Smn1, Survival motor neuron protein in Mus musculus [P97801]

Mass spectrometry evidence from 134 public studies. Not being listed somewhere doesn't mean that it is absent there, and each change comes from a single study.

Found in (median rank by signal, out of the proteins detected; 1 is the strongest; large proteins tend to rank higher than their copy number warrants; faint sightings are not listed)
  stomach  no. 920 of 7700 (1 study)
  pancreatic cancer organoids  no. 1100 of 5100 (1 study)
  BMA3.1A7 cells  no. 1300 of 5500 (1 study)
  RAW264.7 cells  no. 1600 of 6200 (1 study)
  E0771 cells  no. 1700 of 6000 (1 study)
  CGR8 cells  no. 2000 of 6000 (1 study)
  J774A.1 cells  no. 2100 of 5900 (1 study)
  ovary  no. 2400 of 7900 (1 study)
  round spermatids  no. 2000 of 5200 (1 study)
  dentate gyrus  no. 1700 of 3800 (2 studies, 690 to 2700)
  spinal cord stem cell cultures  no. 2500 of 7700 (1 study)
  CD8+ T cells  no. 2400 of 6800 (8 studies, middle half 1700 to 2800)
  BV-2 cells  no. 2400 of 6200 (3 studies, 1800 to 2400)
  CD4+ T cells  no. 2400 of 6100 (3 studies, 2000 to 4200)
  neural progenitor cells  no. 2500 of 6300 (1 study)
  MH22a cells  no. 2600 of 6300 (1 study)
  embryonic stem cells  no. 2600 of 5400 (18 studies, middle half 1900 to 2800)
  T cells  no. 3100 of 7400 (1 study)
  B16-F10 cells  no. 3100 of 7400 (1 study)
  mIMCD-3 cells  no. 2600 of 5100 (2 studies, 1400 to 3800)
  IMG microglial cells  no. 3300 of 7700 (2 studies, 2700 to 3900)
  Hepa 1-6 cells  no. 3300 of 7800 (1 study)
  lung  no. 3300 of 7900 (3 studies, 2700 to 5000)
  brain  no. 3100 of 6700 (4 studies, 970 to 7200)
  intestinal epithelial cells  no. 3300 of 7300 (1 study)
  bone marrow-derived macrophages  no. 2800 of 5100 (3 studies, 760 to 3200)
  small cell lung cancer cells  no. 3100 of 5700 (1 study)
  lymph node T cells  no. 3500 of 7000 (1 study)
  activated CD4+ T cells  no. 2900 of 4800 (1 study)
  NIH-3T3 cells  no. 3400 of 6800 (2 studies, 3000 to 3900)
  retinal progenitor cells  no. 2900 of 4700 (1 study)
  blood progenitor cells  no. 3800 of 8300 (1 study)
  MEF cells  no. 3000 of 5100 (1 study)
  lineage-negative bone marrow cells  no. 2700 of 4000 (1 study)
  spermatogonia  no. 2900 of 4600 (1 study)
  NSC-34 cells  no. 3400 of 6300 (1 study)
  preCFU-E bone marrow progenitors  no. 2800 of 4400 (1 study)
  embryonic fibroblasts  no. 3500 of 6500 (11 studies, middle half 2400 to 4000)
  gastruloids  no. 3100 of 5000 (1 study)
  embryonic cerebral cortex  no. 3200 of 5300 (1 study)
  embryo head  no. 3800 of 7400 (1 study)
  fibroblasts  no. 3100 of 4800 (1 study)
  Th2 cells  no. 3900 of 7200 (1 study)
  thymus  no. 4000 of 7900 (2 studies)
  MutuDC cells  no. 3700 of 6400 (1 study)
  hematopoietic progenitor cells  no. 3800 of 6600 (1 study)
  brain endothelial cells  no. 3500 of 5500 (1 study)
  colon epithelial cells  no. 4200 of 7700 (1 study)
  pluripotent stem cells  no. 4000 of 7000 (1 study)
  embryo  no. 3600 of 5400 (2 studies, 3200 to 3900)
  activated splenocytes  no. 3500 of 5000 (1 study)
  N9 microglia  no. 3900 of 6300 (1 study)
  muscle stem cells  no. 4100 of 6900 (1 study)
  head  no. 3900 of 5800 (1 study)
  small intestine  no. 4300 of 6900 (1 study)
  spleen  no. 4700 of 8200 (4 studies, 3600 to 5100)
  anterior presomitic mesoderm  no. 4500 of 7500 (1 study)
  somites  no. 4500 of 7500 (1 study)
  ML-1 cells  no. 4400 of 7000 (1 study)
  peritoneal macrophages  no. 4300 of 6800 (1 study)
  cytotoxic T cells  no. 4300 of 6800 (3 studies, 3600 to 4400)
  blood myeloid cells  no. 4100 of 6000 (1 study)
  γδT17 cells  no. 4200 of 6100 (1 study)
  testis  no. 5000 of 8400 (3 studies, 2500 to 5000)
  posterior presomitic mesoderm  no. 4700 of 7400 (1 study)
  colon  no. 5500 of 9400 (2 studies, 4800 to 6200)
  B cells  no. 5100 of 7500 (1 study)
  hippocampus  no. 5500 of 8400 (1 study)
  hepatoma cells  no. 5600 of 8600 (1 study)
  intestine  no. 5600 of 8000 (1 study)
  kidney  no. 5700 of 8200 (3 studies, 3600 to 7300)

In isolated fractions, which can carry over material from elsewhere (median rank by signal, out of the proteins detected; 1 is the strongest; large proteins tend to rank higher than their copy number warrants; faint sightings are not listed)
  embryonic stem cells, nucleus  no. 2000 of 6700 (1 study)

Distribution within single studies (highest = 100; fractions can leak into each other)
  BV-2 cells 100, microglia 18, cultured microglia 10
  fractions of neural stem cells: cytosol 100, whole 59, nucleus 23

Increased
  mouse oocytes and preimplantation embryos; 8-cell embryo vs 4-cell embryo: 4.3-fold (n=3)
  CD19+ B cells sorted from lymph nodes of adult C57BL/6 mice; LPS and IL-4 (24 h) vs naive: 1.8-fold (n=3)
  B cells purified from lymph nodes of adult C57BL/6 mice; anti-CD40 (40 h) vs naive: 2.3-fold (n=3)
  B cells purified from lymph nodes of adult C57BL/6 mice; anti-CD40 + IL-4 (40 h) vs naive: 2.7-fold (n=3)
  B cells purified from lymph nodes of adult C57BL/6 mice; anti-IgM (40 h) vs naive: 3.4-fold (n=3)
  B cells purified from lymph nodes of adult C57BL/6 mice; anti-IgM + anti-CD40 (40 h) vs naive: 3.6-fold (n=3); this study has 2 more such comparisons
  membrane fraction of bone marrow cells from INR leukemic mice cultured ex vivo; methyl beta-cyclodextrin (6 h) vs vehicle: 1.6-fold (n=3)
  membrane fraction of bone marrow cells from INR leukemic mice cultured ex vivo; methyl beta-cyclodextrin (24 h) vs vehicle: 1.5-fold (n=3)
  CD8+ T cells from wild-type mice; CD3/CD28 stimulation for 48 h vs not stimulated, Foxk1 knockout: 3.2-fold (n=4)
  mouse embryonic stem cells (E14TG2a) differentiated towards epiblast-like cells; 48 h of epiblast-like cell induction vs untreated: 1.7-fold (n=4)
  mouse embryonic stem cells (E14TG2a) differentiated towards epiblast-like cells; 72 h of epiblast-like cell induction vs untreated: 1.7-fold (n=4)
  mouse E14Tg2a embryonic stem cells; CHIR99021 only (PD0325901 withdrawn) for 1 day vs 2iL: 2-fold (n=3)
  mouse embryonic stem cell-derived gastruloids; 48 h vs 0 h: 1.5-fold (n=3)
  mouse embryonic stem cell-derived gastruloids; 72 h vs 0 h: 1.6-fold (n=3)
  immortalized mouse macrophages with CRISPR MARCKS knockout; LPS (24 h) vs untreated, in MARCKS knockout cells: 1.7-fold (n=3)
  intestinal epithelial cells isolated from the colon of mice; wild-type Citrobacter rodentium infection vs uninfected: 1.4-fold (n=2)
  mouse NIH-3T3 fibroblasts; valinomycin vs vehicle: 6.7-fold (n=3)
  sorted blood reticulocytes of mice; Maea conditional knockout vs wild type: 1.4-fold (n=3)
  sorted blood reticulocytes of mice; Maea conditional knockout (Vav1-Cre) vs wild type: 1.7-fold (n=2)

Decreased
  CD8 T cells from spleen of mice; Ant2 knockout vs wild type: quantified only in Wild type (n=5)
  EpCAM+ colonic epithelial cells sorted from distal colon of C57BL/6 mice; C. rodentium-attached vs non-attached cells, wild-type infection at 6 dpi: 1.3-fold (n=3)
  mouse embryonic fibroblasts and early iPSC colonies during reprogramming with Yamanaka factors; CYLD-deficient vs wild-type, day 3 of reprogramming: 1.7-fold (n=3)
  mouse EPP2 pancreatic cancer cells with doxycycline-induced Cas9; Ctu1 knockout vs control, both with 50 nM rapamycin: 1.5-fold (n=5)
  mini-gut organoids grown from mouse Lgr5+ intestinal stem cells in Matrigel; differentiated enterocyte-like state (Wnt inhibition with IWP-2) vs crypt-like state (Wnt stimulation with CHIR99021): 2.6-fold (n=3)
  mini-gut organoids grown in Matrigel from mouse Lgr5+ intestinal stem cells; differentiated (Wnt inhibition, IWP-2) vs crypt-like (Wnt stimulation, CHIR99021): 2.7-fold (n=3)
  mouse oocytes and preimplantation embryos; late 2-cell embryo vs late 1-cell embryo: 12-fold (n=3)
  distant normal liver tissue of mice with hepatocellular carcinoma; HCC recurrence vs no recurrence: quantified only in Non-recurrent (n=7)
  macrophages differentiated in culture from mouse Hoxb8 progenitors with M-CSF; poly(I:C) (10 µg/ml, 24 h) vs untrained: 3-fold (n=4)
  mouse MH22a hepatoma cells; tirapazamine-resistant subline (kept in 5 µM tirapazamine) vs parental line: 1.6-fold (n=3)
  mouse NIH-3T3 fibroblasts; valinomycin with oleic acid vs valinomycin alone: 5.1-fold (n=3)
  oocytes isolated from mouse ovaries; postnatal day 5 vs day 2: 1.8-fold (n=6)
  spleen of C57BL/6J mice; 4 weeks vs 1 week of age: 1.7-fold (n=10)

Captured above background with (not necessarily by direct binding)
  affinity pull-downs from cultured mouse cells; FUS pull-down vs control pull-down: 28-fold (n=4)
  co-immunoprecipitations from mouse N2A cells expressing HA-tagged human SFPQ variants or empty vector; wild-type SFPQ pull-down vs empty vector: 2.7-fold (n=4)
  co-immunoprecipitations from mouse N2A cells expressing HA-tagged human SFPQ variants or empty vector; altSFPQ pull-down vs empty vector: 2.2-fold (n=4)
  co-immunoprecipitations from mouse N2A cells expressing HA-tagged human SFPQ variants or empty vector; NLS-truncated SFPQ pull-down vs empty vector: 2.1-fold (n=4)
  streptavidin pull-downs with biotinylated RNA oligonucleotides from lysate of mouse NSC-34 cells; Biotin-pd7SK pull-down vs scrambled Biotin-scr control: 5.9-fold (n=3)
  nucleic acid affinity pull-downs from lysates of mouse RAW 264.7 macrophages; 5' cap ssRNA vs 5' hydroxyl ssRNA: 4300-fold (n=4)
  nucleic acid affinity pull-downs from lysates of mouse RAW 264.7 macrophages; 5' cap0 ssRNA vs 5' hydroxyl ssRNA: 7000-fold (n=4)
  nucleic acid affinity pull-downs from lysates of mouse RAW 264.7 macrophages; 5' cap1 ssRNA vs 5' hydroxyl ssRNA: 2400-fold (n=4)
  nucleic acid affinity pull-downs from lysates of mouse RAW 264.7 macrophages; 5' cap0 dsRNA vs 5' hydroxyl dsRNA: quantified only in dsRNA-CAP0 (n=4)

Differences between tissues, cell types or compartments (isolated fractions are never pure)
  mouse neural stem cells; nucleus vs whole cell input: 2.5-fold lower (n=4)
  mouse neural stem cells; nucleus vs cytosol: 4.3-fold lower (n=4)

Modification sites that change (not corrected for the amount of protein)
  S10 phosphorylation (P97801): mouse Ba/F3 pro-B cells expressing JAK2; ruxolitinib and EPO vs EPO alone, wild-type JAK2: 2.6-fold higher (n=4)
  S25 phosphorylation (P97801): mouse Ba/F3 pro-B cells expressing JAK2; ruxolitinib and EPO vs EPO alone, wild-type JAK2: 1.6-fold higher (n=4)
  S25 phosphorylation (P97801): mouse embryonic stem cells (E14TG2a) differentiated towards epiblast-like cells; 72 h of epiblast-like cell induction vs untreated: 1.7-fold higher (n=4)
  S25 and/or S28 phosphorylation (P97801): mouse Ba/F3 pro-B cells expressing JAK2 V617F; Ybx1 shRNA knockdown vs non-targeting shRNA: 1.6-fold lower (n=4)
  S28 phosphorylation (P97801): mouse embryonic stem cells (E14TG2a) differentiated towards epiblast-like cells; 72 h of epiblast-like cell induction vs untreated: 1.8-fold higher (n=4)
  S5 phosphorylation (P97801): mouse 3T3-L1 adipocytes differentiated in culture; dexamethasone vs untreated, both unstimulated: 2.4-fold lower (n=4)
  S5 phosphorylation (P97801): mouse Ba/F3 pro-B cells expressing JAK2; JAK2 V617F vs wild-type JAK2, both untreated: 3.2-fold higher (n=4)
  S5 phosphorylation (P97801): mouse Ba/F3 pro-B cells expressing JAK2; ruxolitinib and EPO vs EPO alone, wild-type JAK2: 5-fold higher (n=4)
  T22 phosphorylation (P97801): mouse embryonic stem cells (E14TG2a) differentiated towards epiblast-like cells; 72 h of epiblast-like cell induction vs untreated: 4.9-fold higher (n=4)
  T59 phosphorylation (P97801): mouse NIH3T3 cell clones stably expressing human Erk1; day 3 vs day 1 after plating, wild-type Erk1: 4-fold lower (n=3)
  T59 phosphorylation (P97801): mouse NIH3T3 cell clones stably expressing human Erk1; day 3 vs day 1 after plating, Erk1 R84H: 3.6-fold lower (n=3)
  T59 phosphorylation (P97801): mouse NIH3T3 cell clones stably expressing human Erk1; day 3 vs day 1 after plating, Erk1 R84S: 2.9-fold lower (n=3)